Title: SMARCB1, SWI/SNF-related matrix-associated actin-dependent regulator of chromatin subfamily B member 1 in Homo sapiens (entries 1 to 232 of 696)

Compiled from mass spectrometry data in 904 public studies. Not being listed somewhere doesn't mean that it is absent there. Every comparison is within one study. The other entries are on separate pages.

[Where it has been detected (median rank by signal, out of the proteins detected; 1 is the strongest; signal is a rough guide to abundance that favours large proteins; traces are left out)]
MO3.13 cells: rank 270 of 1700 (3 studies, 230 to 2000)
LP-1 cells: rank 700 of 8100 (1 study)
Flp-In T-REx 293 cells: rank 720 of 8300 (1 study)
OPM-2 cells: rank 760 of 8100 (1 study)
neural stem cells: rank 790 of 8400 (2 studies, 660 to 910)
brain organoids (Homo sapiens with Oropouche virus): rank 620 of 5200 (1 study)
peripheral blood AML blasts: rank 850 of 5500 (1 study)
DAOY cells: rank 900 of 5900 (2 studies, 190 to 1600)
NCI-H660 cells: rank 1100 of 9500 (1 study)
AML blasts: rank 900 of 5800 (2 studies, 560 to 1200)
SK-N-BE(2)-C cells: rank 900 of 4700 (1 study)
KMS-34 cells: rank 900 of 4700 (1 study)
ventricular zone: rank 670 of 2600 (1 study)
dentate gyrus: rank 970 of 4900 (1 study)
COR-L24 cells: rank 1400 of 8500 (1 study)
NT2-D1 cells: rank 1000 of 4800 (1 study)
embryoid bodies: rank 1300 of 7200 (1 study)
NALM-6 cells: rank 1400 of 8100 (1 study)
neural progenitor cells: rank 1300 of 7300 (3 studies, 820 to 1400)
TT cells: rank 1400 of 8100 (1 study)
mobilized peripheral blood CD34+ cells: rank 1400 of 8300 (1 study)
iPSC-derived cardiomyocyte differentiation culture: rank 1000 of 4400 (1 study)
TIG-3 cells: rank 1300 of 6700 (1 study)
CD34+ hematopoietic stem/progenitor cells: rank 1400 of 7000 (1 study)
peripheral blood leukemia cells: rank 1200 of 5600 (3 studies, 900 to 1400)
skin tumor: rank 1400 of 6500 (1 study)
LUHMES cells: rank 1200 of 4700 (2 studies, 1000 to 1300)
CD4+ T cells: rank 1500 of 7700 (2 studies, 660 to 2400)
induced pluripotent stem cells: rank 1400 of 6700 (19 studies, middle half 1200 to 1800)
leukemic stem/progenitor cells: rank 1500 of 7800 (1 study)
medulloblastoma: rank 1500 of 7700 (2 studies, 1400 to 1600)
OVCAR-3 cells: rank 1600 of 8700 (2 studies)
MOLM-13 cells: rank 1300 of 5800 (3 studies, 340 to 2300)
CD34+ bone marrow cells: rank 1100 of 4100 (1 study)
medulloblastoma tumor: rank 1600 of 8300 (1 study)
cortical plate: rank 910 of 2600 (1 study)
BLM cells: rank 1600 of 7700 (1 study)
Jurkat cells: rank 1400 of 5600 (19 studies, middle half 1200 to 1500)
colon organoids: rank 1600 of 7500 (1 study)
VCaP cells: rank 1500 of 6300 (2 studies, 1400 to 1600)
CD8+ CAR-T cells: rank 1500 of 6400 (1 study)
RD cells: rank 1600 of 7700 (2 studies, 1200 to 2100)
U1 cells (Homo sapiens with Human immunodeficiency virus 1): rank 1500 of 6400 (1 study)
HL-60 cells: rank 1400 of 5700 (3 studies, 1300 to 2500)
SK-MEL-2 cells: rank 1700 of 8000 (1 study)
RPMI-8226 cells: rank 1500 of 6200 (2 studies, 1100 to 1800)
KYSE-270 cells: rank 1700 of 8300 (1 study)
LPS141 cells: rank 1700 of 8200 (1 study)
NB1 cells: rank 1800 of 8300 (2 studies, 1400 to 2100)
iPSC-derived cardiomyocytes: rank 1500 of 6100 (6 studies, 650 to 3700)
A431 cells: rank 1700 of 7900 (3 studies, 1700 to 2200)
HSC-6 cells: rank 1100 of 3200 (1 study)
P12-ICHIKAWA cells: rank 1200 of 3300 (1 study)
MOLT-4 cells: rank 1500 of 5600 (2 studies, 1400 to 1600)
SW620 cells: rank 1600 of 6500 (5 studies, 1500 to 2100)
1321N1 cells: rank 2100 of 11000 (1 study)
embryonic stem cells: rank 1700 of 7100 (6 studies, 1200 to 2300)
Calu-3 cells: rank 1700 of 7400 (2 studies, 1400 to 2000)
KARPAS-45 cells: rank 1200 of 3400 (1 study)
ES-2 cells: rank 1400 of 4800 (1 study)
SH-SY5Y cells: rank 1800 of 7500 (13 studies, middle half 1300 to 2200)
SEM cells: rank 1800 of 8100 (1 study)
EA.hy926 cells: rank 1800 of 7900 (2 studies, 1300 to 2300)
PEER cells: rank 1200 of 3400 (1 study)
SK-MEL-147 cells: rank 1800 of 8000 (1 study)
SU.86.86 cells: rank 1800 of 7900 (1 study)
iPS cells: rank 1300 of 3800 (4 studies, 1100 to 2100)
iPSC-derived neurons: rank 1700 of 6800 (6 studies, 470 to 3300)
cerebral organoids: rank 1600 of 5700 (8 studies, middle half 1300 to 1900)
LGG275 astrocytoma cells: rank 1500 of 5300 (1 study)
Merkel cell carcinoma xenograft tumor (Homo sapiens with Mus musculus): rank 2100 of 11000 (1 study)
WaGa cells (Homo sapiens with Merkel cell polyomavirus): rank 1300 of 4200 (1 study)
astrocytes (Homo sapiens with Human immunodeficiency virus 1 with Severe acute respiratory syndrome coronavirus 2): rank 1600 of 5600 (1 study)
1411H cells: rank 960 of 2100 (1 study)
iPSC-derived cardiac cells: rank 1700 of 6800 (1 study)
HCT-15 cells: rank 1600 of 5400 (1 study)
NIH:OVCAR-3 cells: rank 1500 of 4900 (1 study)
H1299 cells: rank 1800 of 7300 (3 studies, 1600 to 3200)
HAP1 cells: rank 1800 of 7000 (12 studies, middle half 1400 to 2100)
KURAMOCHI cells: rank 1500 of 5100 (1 study)
OVSAHO cells: rank 1500 of 5000 (1 study)
HK-2 cells: rank 1500 of 4600 (2 studies, 1400 to 1600)
LOUCY cells: rank 1300 of 3600 (1 study)
CCRF-CEM cells: rank 1300 of 3600 (1 study)
iPSC-derived neural cells: rank 2000 of 8300 (1 study)
N/TERT-1 keratinocytes: rank 1800 of 6900 (1 study)
RT-112 cells: rank 1100 of 2600 (2 studies, 480 to 1800)
UM-UC-3 cells: rank 1400 of 4100 (2 studies, 1200 to 1600)
HPB-ALL cells: rank 1300 of 3200 (1 study)
Hep3B2.1-7 cells: rank 1800 of 6600 (1 study)
neutrophils: rank 1400 of 4100 (2 studies, 660 to 2200)
RH36 cells: rank 1500 of 4300 (1 study)
HUVEC-CS cells: rank 1700 of 5900 (1 study)
H9 embryonic stem cells: rank 1500 of 4600 (1 study)
KBM-7 cells: rank 2000 of 7500 (1 study)
ALL-SIL cells: rank 1300 of 3300 (1 study)
HMC3 cells: rank 2000 of 8100 (2 studies, 1800 to 2300)
iPSC-derived podocytes: rank 1300 of 3400 (1 study)
IMR-32 cells: rank 1300 of 3200 (1 study)
Ramos cells: rank 1700 of 5500 (4 studies, 1400 to 2200)
K562 cells: rank 1800 of 6100 (21 studies, middle half 1400 to 2100)
SNU-423 cells: rank 1800 of 6600 (1 study)
H441 cells: rank 2000 of 7600 (3 studies, 1600 to 3300)
Burkitt lymphoma tumor: rank 1600 of 4900 (1 study)
acute myeloid leukemia cells: rank 1500 of 4300 (1 study)
melanoma: rank 2000 of 7300 (3 studies, 1100 to 3300)
MUTZ-3 cells: rank 1500 of 4200 (1 study)
THP-1 cells: rank 1700 of 5100 (15 studies, middle half 1300 to 2200)
RS4;11 cells: rank 1800 of 5800 (1 study)
astrocytes: rank 1700 of 5600 (1 study)
peripheral blood leukocytes: rank 1500 of 4100 (1 study)
fibroblasts (Homo sapiens with Human betaherpesvirus 5): rank 1900 of 6900 (1 study)
trophectoderm-like cells: rank 2200 of 8600 (1 study)
oral squamous cell carcinoma: rank 1600 of 4600 (1 study)
colon cancer cells: rank 1800 of 6100 (1 study)
astrocytes (Homo sapiens with Severe acute respiratory syndrome coronavirus 2): rank 1800 of 5600 (1 study)
PeTa cells: rank 1400 of 3700 (1 study)
SK-N-BE(2) cells: rank 1900 of 6600 (2 studies, 1800 to 2000)
D283 Med cells: rank 2300 of 9600 (1 study)
A673 cells: rank 1800 of 5900 (2 studies, 1600 to 2100)
NCI-H1975 cells: rank 2100 of 7900 (1 study)
HEK293 cells: rank 1900 of 6400 (41 studies, middle half 1600 to 2400)
OMM2.5 cells: rank 1400 of 3400 (1 study)
brainstem organoids: rank 1300 of 3000 (1 study)
giant cell tumor of bone cells: rank 2000 of 7000 (1 study)
BT-549 cells: rank 1800 of 5900 (4 studies, 1200 to 2400)
MEL202 R625G-DEG cells: rank 2100 of 7900 (1 study)
TEX cells: rank 2000 of 6800 (1 study)
hESC-derived organoids: rank 2000 of 7200 (1 study)
451Lu cells: rank 1500 of 4000 (1 study)
PSN1 cells: rank 2300 of 8900 (1 study)
Ewing sarcoma cells: rank 2100 of 7300 (1 study)
teratoma: rank 1400 of 3400 (1 study)
HSB-2 cells: rank 1400 of 3300 (1 study)
Patu-T cells: rank 1300 of 2800 (1 study)
Flp-In 293 cells: rank 2100 of 7700 (1 study)
chronic lymphocytic leukemia cells: rank 1500 of 3800 (3 studies, 920 to 1600)
A1847 cells: rank 1600 of 4400 (1 study)
Huh7 cells (Homo sapiens with SARS coronavirus): rank 2000 of 6500 (1 study)
IGROV1 cells: rank 1800 of 5200 (1 study)
frontal lobe: rank 1300 of 3000 (1 study)
pancreas: rank 1900 of 6200 (1 study)
MM.1S cells: rank 1900 of 5600 (8 studies, middle half 1500 to 2300)
T-ALL cells: rank 1700 of 4800 (2 studies, 790 to 2600)
pluripotent stem cells: rank 1900 of 5600 (1 study)
HT-1080 cells: rank 2000 of 6200 (4 studies, 1800 to 3100)
Huh7 cells: rank 2100 of 7300 (10 studies, middle half 1900 to 2300)
HEL cells: rank 1900 of 5500 (1 study)
SW480 and SW620 cells: rank 1500 of 3700 (1 study)
PEO1 cells: rank 2000 of 6300 (1 study)
iPSC-derived endothelial cells: rank 2100 of 6700 (1 study)
intermediate monocytes: rank 1600 of 4100 (1 study)
MOLT-16 cells: rank 1500 of 3400 (1 study)
OVCAR-8 cells: rank 2000 of 6000 (3 studies, 1400 to 2600)
T47D cells: rank 1900 of 5900 (3 studies, 1600 to 2700)
iPSC-derived neuronal cells: rank 2200 of 7600 (1 study)
SUP-T1 cells: rank 1300 of 2700 (2 studies, 1200 to 1400)
AML cells: rank 1900 of 5800 (4 studies, 640 to 4200)
kidney: rank 2000 of 6400 (1 study)
SW480 cells: rank 2100 of 6900 (7 studies, 900 to 3700)
A375 cells: rank 2000 of 6000 (13 studies, middle half 1600 to 2300)
CD8+ T cells: rank 1200 of 2100 (1 study)
MV4-11 cells: rank 2000 of 6300 (6 studies, 1400 to 2300)
HSMM-C3 cells: rank 1700 of 4100 (1 study)
T2 cells: rank 1800 of 4700 (1 study)
HT-29 cells: rank 2200 of 7100 (6 studies, 1800 to 3100)
A549 cells (Homo sapiens with Human adenovirus C serotype 5): rank 1900 of 5600 (1 study)
LS180 cells: rank 2700 of 11000 (1 study)
diffuse intrinsic pontine glioma cells: rank 1300 of 2600 (1 study)
C-28/I2 cells: rank 1600 of 3800 (1 study)
B cells: rank 1700 of 4400 (2 studies, 1100 to 2400)
peripheral blood mononuclear cells: rank 2000 of 5900 (5 studies, 880 to 2800)
HCCLM3 cells: rank 2000 of 5800 (1 study)
HCT116 cells: rank 1900 of 5400 (31 studies, middle half 1700 to 2300)
cortical organoids: rank 1800 of 4900 (4 studies, 1500 to 2200)
H460 cells: rank 2100 of 6500 (1 study)
MCF10A cells: rank 2200 of 7200 (5 studies, 1300 to 3500)
QBI-293 cells: rank 2200 of 7000 (1 study)
HEK293T cells: rank 2000 of 5800 (35 studies, middle half 1700 to 2300)
MD55A3 cells: rank 2300 of 7700 (1 study)
SU-DIPGXIII cells: rank 1400 of 2600 (1 study)
mammary epithelial and breast cancer cell lines: rank 1800 of 4300 (1 study)
BT-20 cells: rank 2100 of 6000 (2 studies, 1800 to 2300)
skin-derived mast cells: rank 1700 of 4100 (1 study)
NCI-H929 cells: rank 2500 of 8500 (1 study)
Huh7 cells (Homo sapiens with Severe acute respiratory syndrome coronavirus 2): rank 2400 of 7600 (1 study)
WM239A cells: rank 2300 of 7200 (1 study)
SF188 cells: rank 1400 of 2800 (1 study)
SK-MEL-28 cells: rank 2300 of 7000 (2 studies, 1400 to 3200)
NCI-H292 cells: rank 2100 of 6000 (1 study)
prostate: rank 1900 of 4700 (2 studies, 1600 to 2100)
U2OS cells: rank 1900 of 5000 (19 studies, middle half 1600 to 2400)
OMM2.3 cells: rank 1600 of 3300 (1 study)
MCF-7 cells: rank 2100 of 5900 (23 studies, middle half 1800 to 2300)
NT2 cells: rank 2200 of 6100 (2 studies, 1500 to 2800)
ERα-CALUX cells: rank 1900 of 4700 (1 study)
LN-229 cells: rank 1500 of 2900 (1 study)
induced neurons: rank 2100 of 5900 (5 studies, 1300 to 3800)
ME-1 cells: rank 2100 of 5800 (1 study)
BT-474 cells: rank 2100 of 5800 (4 studies, 1200 to 3800)
prostate cancer cells: rank 2600 of 8400 (2 studies, 1500 to 3600)
pancreatic duct-like organoids: rank 2000 of 5200 (2 studies, 1900 to 2100)
myotubes: rank 1900 of 4800 (1 study)
Calu-3 cells (Homo sapiens with Severe acute respiratory syndrome coronavirus 2): rank 2400 of 7400 (3 studies, 1500 to 3900)
NCI-H23 cells: rank 2200 of 6100 (2 studies, 2000 to 2400)
DU145 cells: rank 2200 of 6200 (2 studies)
retinal pigment epithelium: rank 2400 of 7100 (1 study)
Hs 578T cells: rank 2100 of 5600 (2 studies, 1400 to 2900)
AC16 cells: rank 2300 of 6500 (2 studies, 2200 to 2300)
SW1990 cells: rank 2400 of 7000 (1 study)
kidney organoids: rank 1700 of 3800 (2 studies, 1200 to 2300)
Panc-1 cells: rank 2300 of 6600 (5 studies, 1600 to 3100)
1BR3-hTERT cells: rank 2400 of 7400 (1 study)
LX-2 cells: rank 2400 of 7300 (2 studies, 2000 to 2800)
T24 cells: rank 1900 of 4400 (4 studies, 320 to 3200)
PL-21 cells: rank 2100 of 5700 (1 study)
MKL-1 cells (Homo sapiens with Merkel cell polyomavirus): rank 1800 of 3900 (1 study)
U251 cells: rank 2100 of 5400 (3 studies, 1800 to 2800)
T cells: rank 1600 of 3300 (6 studies, 1300 to 1900)
iPSC-derived cortical neurons: rank 2100 of 5500 (2 studies, 1800 to 2400)
fibroblasts: rank 2200 of 5700 (6 studies, 1400 to 4200)
A549 cells (Homo sapiens with Influenza A virus): rank 2600 of 8600 (3 studies, 2200 to 4300)
JJN-3 cells: rank 2600 of 8400 (1 study)
HEL92.1.7 cells: rank 2200 of 5800 (1 study)
HEK293 Flp-In cells: rank 2600 of 8400 (1 study)
293T cells (Homo sapiens with Severe acute respiratory syndrome coronavirus 2): rank 2500 of 7600 (1 study)
Huh7 cells (Homo sapiens with MERS coronavirus): rank 2400 of 6900 (1 study)
cultured breast cell line: rank 2400 of 6900 (1 study)
CaOV3 cells: rank 2000 of 5000 (1 study)
memory T cells: rank 2100 of 5500 (1 study)
A549-ACE2 cells (Homo sapiens with Severe acute respiratory syndrome-related coronavirus): rank 2200 of 5700 (1 study)
NCI-H2030 cells: rank 2300 of 6500 (2 studies, 2000 to 2600)